Title: Mouse ventricular septum proteome at 20 versus 3 months of age

The interventricular septum was dissected from saline-perfused hearts of male C57BL/6J mice at 20 and 3 months of age and analysed by label-free data-independent acquisition mass spectrometry. Ageing hearts typically accumulate extracellular matrix and show low-grade inflammation.

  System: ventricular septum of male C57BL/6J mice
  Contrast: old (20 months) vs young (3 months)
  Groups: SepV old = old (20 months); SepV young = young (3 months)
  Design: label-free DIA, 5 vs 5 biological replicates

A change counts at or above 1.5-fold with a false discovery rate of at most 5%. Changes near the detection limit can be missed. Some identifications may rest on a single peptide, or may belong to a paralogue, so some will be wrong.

Of 4664 proteins tested, 71 were higher and 13 lower in “SepV old” than in “SepV young”.

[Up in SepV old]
gene	accession	factor	consistent replicates
A1bg	Q19LI2	36-fold	5/5
Ighm	P01872	5.6-fold	5/5
Abat	P61922	3.3-fold	5/5
Postn	Q62009	3.2-fold	5/5
P18528	P18528	2.9-fold	5/5
Cd5l	Q9QWK4	2.7-fold	5/5
Mfge8	P21956	2.7-fold	5/5
Itih4	A6X935	2.6-fold	5/5
Bdh1	Q80XN0	2.5-fold	5/5
Gsta2/Gsta1	P10648	2.5-fold	5/5
Myot	Q9JIF9	2.5-fold	5/5
Icam1	P13597	2.4-fold	5/5
Col4a4	Q9QZR9	2.3-fold	5/5
Itih3	Q61704	2.3-fold	5/5
Megf6	Q80V70	2.2-fold	5/5
Tnc	Q80YX1	2.2-fold	5/5
Creg1	O88668	2.2-fold	5/5
Cp	Q61147	2.2-fold	5/5
Ftl1	P29391	2.1-fold	5/5
Ctsz	Q9WUU7	2-fold	5/5
Myl1	P05977	2-fold	5/5
Ppt1	O88531	2-fold	5/5
Ctsf	Q9R013	2-fold	5/5
Npl	Q9DCJ9	1.9-fold	5/5
Comp	Q9R0G6	1.9-fold	5/5
Col6a2	Q02788	1.9-fold	5/5
Inmt	P40936	1.9-fold	5/5
Akr1c13	Q8VC28	1.8-fold	5/5
Col6a1	Q04857	1.8-fold	5/5
Col18a1	P39061	1.8-fold	5/5
Psap	Q61207	1.8-fold	5/5
Tgfbi	P82198	1.8-fold	5/5
Cotl1	Q9CQI6	1.8-fold	5/5
Ptprc	P06800	1.8-fold	5/5
Ifi204	P0DOV2	1.8-fold	5/5
C5ar1	P30993	1.7-fold	5/5
Sh3bgrl2	Q8BG73	1.7-fold	5/5
Fmo2	Q8K2I3	1.7-fold	5/5
Bgn	P28653	1.7-fold	5/5
Lipa	Q9Z0M5	1.7-fold	5/5
Angptl2	Q9R045	1.7-fold	5/5
Apoe	P08226	1.7-fold	5/5
Lyplal1	Q3UFF7	1.7-fold	5/5
Asah1	Q9WV54	1.7-fold	5/5
Lcp1	Q61233	1.7-fold	5/5
Acsl6	Q91WC3	1.7-fold	5/5
Ambp	Q07456	1.6-fold	5/5
Me2	Q99KE1	1.6-fold	5/5
Hexb	P20060	1.6-fold	5/5
Ace	P09470	1.6-fold	5/5
Pcolce	Q61398	1.6-fold	5/5
Mgp	P19788	1.6-fold	5/5
Ddah1	Q9CWS0	1.6-fold	5/5
Myof	Q69ZN7	1.6-fold	5/5
Anxa1	P10107	1.6-fold	5/5
H2-Ab1	P14483	1.6-fold	5/5
Capg	P24452	1.6-fold	5/5
Ptpn6	P29351	1.6-fold	5/5
Sncg	Q9Z0F7	1.5-fold	5/5
Xirp2	Q4U4S6	1.5-fold	5/5
Ctsd	P18242	1.5-fold	5/5
F12	Q80YC5	1.5-fold	5/5
Fetub	Q9QXC1	1.5-fold	5/5
Glb1	P23780	1.5-fold	5/5
Ptgis	O35074	1.5-fold	5/5
Htatip2	Q9Z2G9	1.5-fold	5/5
Cd55	Q61475	1.5-fold	5/5

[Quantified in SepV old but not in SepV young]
symbol	protein id	replicates detected
Hp	Q61646	4/5
Rbp1	Q00915	4/5
Pamr1	Q8BU25	5/5
Slc7a5	Q9Z127	5/5

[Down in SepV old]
gene	accession	factor	consistent replicates
Tmem35a	Q9D328	3.9-fold	4/4
Mug1	P28665	3.8-fold	5/5
Mybphl	Q5FW53	2.3-fold	3/3
Epb41l3	Q9WV92	2.3-fold	4/4
Serpina3k	P07759	2.1-fold	5/5
Ide	Q9JHR7	2-fold	5/5
Pde1c	Q64338	2-fold	4/4
H1-5	P43276	1.9-fold	5/5
Cenpa	O35216	1.8-fold	3/3
Spta1	P08032	1.7-fold	5/5
Fhl2	O70433	1.6-fold	5/5
Impa2	Q91UZ5	1.5-fold	5/5
Epha4	Q03137	1.5-fold	5/5

Matrix proteins (periostin, tenascin C, cartilage oligomeric matrix protein, type IV and VI collagens) and markers of immune cells and inflamed endothelium (CD45, SHP-1, ICAM-1) increase, while ferritin light chain rises and serine protease inhibitor A3K falls. Haptoglobin, alpha-1B-glycoprotein, IgM and murinoglobulin-1 are plasma proteins whose changes likely reflect ageing blood within the tissue.